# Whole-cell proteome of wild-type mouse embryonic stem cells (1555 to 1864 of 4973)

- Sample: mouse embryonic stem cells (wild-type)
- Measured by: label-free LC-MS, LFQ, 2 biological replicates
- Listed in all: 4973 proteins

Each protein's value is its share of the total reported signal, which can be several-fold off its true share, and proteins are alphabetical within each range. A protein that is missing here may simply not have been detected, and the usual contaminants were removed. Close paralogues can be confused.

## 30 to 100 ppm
gene_name	protein
Acaa2	3-ketoacyl-CoA thiolase, mitochondrial
Acsl3	Fatty acid CoA ligase Acsl3
Actr1a	Alpha-centractin
Acy1	Aminoacylase-1
Afg3l2	Mitochondrial inner membrane m-AAA protease component AFG3L2
Agfg1	Arf-GAP domain and FG repeat-containing protein 1
Agk	Acylglycerol kinase, mitochondrial
Akap1	A-kinase anchor protein 1, mitochondrial
Ap3b1	AP-3 complex subunit beta-1
Apoe	Apolipoprotein E
Arf4	ADP-ribosylation factor 4
Arhgap1	Rho GTPase-activating protein 1
Arhgef1	Rho guanine nucleotide exchange factor 1
Armc10	Armadillo repeat-containing protein 10
Arpc1a	Actin-related protein 2/3 complex subunit 1A
Atf7ip	Activating transcription factor 7-interacting protein 1
Atp13a1	Endoplasmic reticulum transmembrane helix translocase
Atp1b3	Sodium/potassium-transporting ATPase subunit beta-3
Atp6v1c1	V-type proton ATPase subunit C 1
Bptf	Bromodomain PHD finger transcription factor
Brix1	Ribosome biogenesis protein BRX1 homolog
Bud31	Protein BUD31 homolog
Cab39	Calcium-binding protein 39
Cd2ap	CD2-associated protein
Cd81	CD81 antigen
Cdc23	Cell division cycle protein 23 homolog
Cdc34	Ubiquitin-conjugating enzyme E2 R1
Cdc42bpg	Serine/threonine-protein kinase MRCK gamma
Cdk9	Cyclin-dependent kinase 9
Cenpf	Centromere protein F
Champ1	Chromosome alignment-maintaining phosphoprotein 1
Chd8	Chromodomain-helicase-DNA-binding protein 8
Chek1	Serine/threonine-protein kinase Chk1
Cip2a	Protein CIP2A
Cisd1	CDGSH iron-sulfur domain-containing protein 1
Clasp2	CLIP-associating protein 2
Clpx	ATP-dependent clpX-like chaperone, mitochondrial
Cmpk1	UMP-CMP kinase
Cmss1	Protein CMSS1
Cnot10	CCR4-NOT transcription complex subunit 10
Cnot9	CCR4-NOT transcription complex subunit 9
Cope	Coatomer subunit epsilon
Copg2	Coatomer subunit gamma-2
Cops7a	COP9 signalosome complex subunit 7a
Cops8	COP9 signalosome complex subunit 8
Cotl1	Coactosin-like protein
Cpsf1	Cleavage and polyadenylation specificity factor subunit 1
Cpsf2	Cleavage and polyadenylation specificity factor subunit 2
Crkl	Crk-like protein
Cryz	Quinone oxidoreductase
Csnk1a1	Casein kinase I isoform alpha
Cstf1	Cleavage stimulation factor subunit 1
Cstf3	Cleavage stimulation factor subunit 3
Ctdp1	RNA polymerase II subunit A C-terminal domain phosphatase
Ctr9	RNA polymerase-associated protein CTR9 homolog
Cwc15	Spliceosome-associated protein CWC15 homolog
Cwc22	Pre-mRNA-splicing factor CWC22 homolog
Dad1	Dolichyl-diphosphooligosaccharide--protein glycosyltransferase subunit DAD1
Dap3	Small ribosomal subunit protein mS29
Dcaf13	DDB1- and CUL4-associated factor 13
Dcp1a	mRNA-decapping enzyme 1A
Dctpp1	dCTP pyrophosphatase 1
Ddah2	Putative hydrolase DDAH2
Dhx8	ATP-dependent RNA helicase DHX8
Dlg1	Disks large homolog 1
Dlgap5	Disks large-associated protein 5
Dnajb11	DnaJ homolog subfamily B member 11
Dnajb6	DnaJ homolog subfamily B member 6
Dnajc11	DnaJ homolog subfamily C member 11
Dnmt3b	DNA (cytosine-5)-methyltransferase 3B
Dock6	Dedicator of cytokinesis protein 6
Dynlrb1	Dynein light chain roadblock-type 1
Eci1	Enoyl-CoA delta isomerase 1, mitochondrial
Eef1e1	Eukaryotic translation elongation factor 1 epsilon-1
Ehd4	EH domain-containing protein 4
Eif2b1	Translation initiation factor eIF2B subunit alpha
Eif2d	Eukaryotic translation initiation factor 2D
Elp2	Elongator complex protein 2
Emb	Embigin
Ep300	Histone acetyltransferase p300
Eppk1	Epiplakin
Erc1	ELKS/Rab6-interacting/CAST family member 1
Exoc4	Exocyst complex component 4
Exosc4	Exosome complex component RRP41
Exosc7	Exosome complex exonuclease RRP42
Fanci	Fanconi anemia group I protein homolog
Far1	Fatty acyl-CoA reductase 1
Fip1l1	Pre-mRNA 3'-end-processing factor FIP1
Fkbp9	Peptidyl-prolyl cis-trans isomerase FKBP9
Flnc	Filamin-C
Gabpa	GA-binding protein alpha chain
Gapvd1	GTPase-activating protein and VPS9 domain-containing protein 1
Gcat	2-amino-3-ketobutyrate coenzyme A ligase, mitochondrial
Gemin4	Gem (Nuclear organelle) associated protein 4
Glyr1	Cytokine-like nuclear factor N-PAC
Gnai3	Guanine nucleotide-binding protein G(i) subunit alpha-3
Gnb2	Guanine nucleotide-binding protein G(I)/G(S)/G(T) subunit beta-2
Gnl1	Guanine nucleotide-binding protein-like 1
Gnl3l	Guanine nucleotide-binding protein-like 3-like protein
Gpx1	Glutathione peroxidase 1
Grb10	Growth factor receptor-bound protein 10
Grhpr	Glyoxylate reductase/hydroxypyruvate reductase
Gstm1	Glutathione S-transferase Mu 1
Gtpbp1	GTP-binding protein 1
Hadh	Hydroxyacyl-coenzyme A dehydrogenase, mitochondrial
Hectd1	E3 ubiquitin-protein ligase HECTD1
Hgs	Hepatocyte growth factor-regulated tyrosine kinase substrate
Hook1	Protein Hook homolog 1
Igf2r	Cation-independent mannose-6-phosphate receptor
Impa2	Inositol monophosphatase 2
Ints1	Integrator complex subunit 1
Ints3	Integrator complex subunit 3
Ints4	Integrator complex subunit 4
Ints7	Integrator complex subunit 7
Itpk1	Inositol-tetrakisphosphate 1-kinase
Jade1	Protein Jade-1
Jmjd1c	Probable JmjC domain-containing histone demethylation protein 2C
Kalrn	Kalirin
Kat7	Histone acetyltransferase KAT7
Kdm5b	Lysine-specific demethylase 5B
Kif20b	Kinesin-like protein KIF20B
Kif23	Kinesin-like protein KIF23
Kif4	Chromosome-associated kinesin KIF4
Klhdc4	Kelch domain containing 4
Krt18	Keratin, type I cytoskeletal 18
Lamb1	Laminin subunit beta-1
Lig3	DNA ligase 3
LRWD1	Leucine-rich repeat and WD repeat-containing protein 1
Lsm12	Protein LSM12
Lsm14a	Protein LSM14 homolog A
Lsm2	U6 snRNA-associated Sm-like protein LSm2
Lsm6	U6 snRNA-associated Sm-like protein LSm6
M6pr	Cation-dependent mannose-6-phosphate receptor
Mbd3	Methyl-CpG-binding domain protein 3
Mccc1	Methylcrotonoyl-CoA carboxylase subunit alpha, mitochondrial
Mlec	Malectin
Mms19	MMS19 nucleotide excision repair protein homolog
Mmut	Methylmalonyl-CoA mutase, mitochondrial
Morf4l1	Mortality factor 4-like protein 1
Morf4l2	Mortality factor 4-like protein 2
Mpi	Mannose-6-phosphate isomerase
Mre11	Double-strand break repair protein MRE11
Mrpl37	Large ribosomal subunit protein mL37
Mrps22	Small ribosomal subunit protein mS22
Mrps27	Small ribosomal subunit protein mS27
Mta3	Metastasis-associated protein MTA3
Mtatp8	ATP synthase F(0) complex subunit 8
Mthfd2	Bifunctional methylenetetrahydrofolate dehydrogenase/cyclohydrolase, mitochondrial
Mtx1	Metaxin-1
Mvd	Diphosphomevalonate decarboxylase
Ndufa10	NADH dehydrogenase [ubiquinone] 1 alpha subcomplex subunit 10, mitochondrial
Ndufa9	NADH dehydrogenase [ubiquinone] 1 alpha subcomplex subunit 9, mitochondrial
Ndufs2	NADH dehydrogenase [ubiquinone] iron-sulfur protein 2, mitochondrial
Nemf	Ribosome quality control complex subunit NEMF
Nfu1	NFU1 iron-sulfur cluster scaffold homolog, mitochondrial
Ngdn	Neuroguidin
Nid2	Nidogen-2
Nisch	Nischarin
Nln	Neurolysin, mitochondrial
Nmd3	60S ribosomal export protein NMD3
Nme1	Nucleoside diphosphate kinase A
Nosip	Nitric oxide synthase-interacting protein
Nudcd1	NudC domain-containing protein 1
Nudcd3	NudC domain-containing protein 3
Oat	Ornithine aminotransferase, mitochondrial
Opa1	Dynamin-like GTPase OPA1, mitochondrial
Orc3	Origin recognition complex subunit 3
Osgep	tRNA N6-adenosine threonylcarbamoyltransferase
Otud4	OTU domain-containing protein 4
Oxct1	Succinyl-CoA:3-ketoacid coenzyme A transferase 1, mitochondrial
Pald1	Paladin
Papola	Poly(A) polymerase alpha
Pcnt	Pericentrin
Pdcl3	Phosducin-like protein 3
Pdhx	Pyruvate dehydrogenase protein X component, mitochondrial
Pgm3	Phosphoacetylglucosamine mutase
Pgp	Glycerol-3-phosphate phosphatase
Phax	Phosphorylated adapter RNA export protein
Pik3r1	Phosphatidylinositol 3-kinase regulatory subunit alpha
Pin1	Peptidyl-prolyl cis-trans isomerase NIMA-interacting 1
Plpbp	Pyridoxal phosphate homeostasis protein
Pmpca	Mitochondrial-processing peptidase subunit alpha
Pogz	Pogo transposable element with ZNF domain
Pola2	DNA polymerase alpha subunit B
Pold2	DNA polymerase delta subunit 2
Polr1b	DNA-directed RNA polymerase I subunit RPA2
Polr1g	DNA-directed RNA polymerase I subunit RPA34
Polr2c	DNA-directed RNA polymerase II subunit RPB3
Ppm1a	Protein phosphatase 1A
Ppp1cc	Serine/threonine-protein phosphatase PP1-gamma catalytic subunit
Ppp4c	Serine/threonine-protein phosphatase 4 catalytic subunit
Ppp4r1	Serine/threonine-protein phosphatase 4 regulatory subunit 1
Prkar1a	cAMP-dependent protein kinase type I-alpha regulatory subunit
Prmt7	Protein arginine N-methyltransferase 7
Prp4k	Serine/threonine-protein kinase PRP4 homolog
Prpf31	U4/U6 small nuclear ribonucleoprotein Prp31
Prpf38a	Pre-mRNA-splicing factor 38A
Prpsap1	Phosphoribosyl pyrophosphate synthase-associated protein 1
Psme4	Proteasome activator complex subunit 4
Ptcd3	Small ribosomal subunit protein mS39
Ptpa	Serine/threonine-protein phosphatase 2A activator
Ptrh2	Peptidyl-tRNA hydrolase 2, mitochondrial
Qrich1	Transcriptional regulator QRICH1
Rab10	Ras-related protein Rab-10
Rab14	Ras-related protein Rab-14
Rad21	Double-strand-break repair protein rad21 homolog
Rai14	Ankycorbin
Rala	Ras-related protein Ral-A
Ranbp9	Ran-binding protein 9
Rap1b	Ras-related protein Rap-1b
Rbm10	RNA-binding protein 10
Rbm15	RNA-binding protein 15
Rbm34	RNA-binding protein 34
Rida	2-iminobutanoate/2-iminopropanoate deaminase
Riox2	Ribosomal oxygenase 2
Rpap1	RNA polymerase II-associated protein 1
Rpap3	RNA polymerase II-associated protein 3
Rprd1b	Regulation of nuclear pre-mRNA domain-containing protein 1B
Rps19bp1	Active regulator of SIRT1
Rrp7a	Ribosomal RNA-processing protein 7 homolog A
Rsrc2	Arginine/serine-rich coiled-coil protein 2
Rtf1	RNA polymerase-associated protein RTF1 homolog
Rwdd4	RWD domain-containing protein 4
Safb2	Scaffold attachment factor B2
Sall1	Sal-like protein 1
Samhd1	Deoxynucleoside triphosphate triphosphohydrolase SAMHD1
Sar1a	Small COPII coat GTPase SAR1A
Scaf11	SR-related CTD-associated factor 11
Scfd1	Sec1 family domain-containing protein 1
Scrib	Protein scribble homolog
Sdad1	Protein SDA1 homolog
Sde2	Splicing regulator SDE2
Sec22b	Vesicle-trafficking protein SEC22b
Sec62	Translocation protein SEC62
Septin1	Septin-1
Serpinb6	Serpin B6
Sf3b4	Splicing factor 3B subunit 4
Sgpl1	Sphingosine-1-phosphate lyase 1
Sirt1	NAD-dependent protein deacetylase sirtuin-1
Slc25a11	Mitochondrial 2-oxoglutarate/malate carrier protein
Slc2a1	Solute carrier family 2, facilitated glucose transporter member 1
Slc30a6	Zinc transporter 6
Slc4a1ap	Solute carrier family 4 (anion exchanger), member 1, adaptor protein
Sltm	SAFB-like transcription modulator
Smap	Small acidic protein
Smarcb1	SWI/SNF-related matrix-associated actin-dependent regulator of chromatin subfamily B member 1
Smyd5	Protein-lysine N-trimethyltransferase SMYD5
Snap23	Synaptosomal-associated protein 23
Sntb2	Beta-2-syntrophin
Snx1	Sorting nexin-1
Spout1	28S rRNA (uridine-N(3))-methyltransferase
Srp19	Signal recognition particle 19 kDa protein
Srsf10	Serine/arginine-rich splicing factor 10
Ssr1	Translocon-associated protein subunit alpha
Ssu72	RNA polymerase II subunit A C-terminal domain phosphatase SSU72
Stag1	Cohesin subunit SA-1
Stau1	Double-stranded RNA-binding protein Staufen homolog 1
Stk24	Serine/threonine-protein kinase 24
Stub1	E3 ubiquitin-protein ligase CHIP
Sumo1	Small ubiquitin-related modifier 1
Surf6	Surfeit locus protein 6
Swi5	DNA repair protein SWI5 homolog
Taf7	Transcription initiation factor TFIID subunit 7
Tarbp2	RISC-loading complex subunit TARBP2
Tbc1d15	TBC1 domain family member 15
Tbrg4	FAST kinase domain-containing protein 4
Tfam	Transcription factor A, mitochondrial
Tfg	PB1 domain-containing protein
Thoc1	THO complex subunit 1
Thoc2	THO complex subunit 2
Thumpd3	tRNA (guanine(6)-N(2))-methyltransferase THUMP3
Timm50	Mitochondrial import inner membrane translocase subunit TIM50
Tle3	Transducin-like enhancer protein 3
Tln2	Talin-2
Tm9sf2	Transmembrane 9 superfamily member 2
Tmed9	Transmembrane emp24 domain-containing protein 9
Tmod3	Tropomodulin-3
Tra2a	Transformer-2 protein homolog alpha
Trim33	E3 ubiquitin-protein ligase TRIM33
Trir	Telomerase RNA component interacting RNase
Trrap	Transformation/transcription domain-associated protein
Ttc1	Tetratricopeptide repeat protein 1
Ttc27	Tetratricopeptide repeat protein 27
Txlng	Gamma-taxilin
Txndc17	Thioredoxin domain-containing protein 17
Txndc5	Thioredoxin domain-containing protein 5
Ubr7	Putative E3 ubiquitin-protein ligase UBR7
Ubxn7	UBX domain-containing protein 7
Unc45a	Protein unc-45 homolog A
Urb2	URB2 ribosome biogenesis 2 homolog (S. cerevisiae)
Urod	Uroporphyrinogen decarboxylase
Usp4	Ubiquitin carboxyl-terminal hydrolase 4
Vac14	Protein VAC14 homolog
Vat1	Synaptic vesicle membrane protein VAT-1 homolog
Vps26a	Vacuolar protein sorting-associated protein 26A
Wdr33	pre-mRNA 3' end processing protein WDR33
Wdr70	WD repeat-containing protein 70
Wdtc1	WD and tetratricopeptide repeats protein 1
Wtap	Pre-mRNA-splicing regulator WTAP
Xpo4	Exportin-4
Ylpm1	YLP motif-containing protein 1
Ythdf3	YTH domain-containing family protein 3
Zc3h14	Zinc finger CCCH domain-containing protein 14
Zcchc8	Zinc finger CCHC domain-containing protein 8
Zdbf2	DBF4-type zinc finger-containing protein 2 homolog
Zfp1005	Zinc finger protein 1005
Zranb2	Zinc finger Ran-binding domain-containing protein 2
Zscan10	Zinc finger and SCAN domain-containing protein 10
Zw10	Centromere/kinetochore protein zw10 homolog
Zwint	Outer kinetochore KNL1 complex subunit ZWINT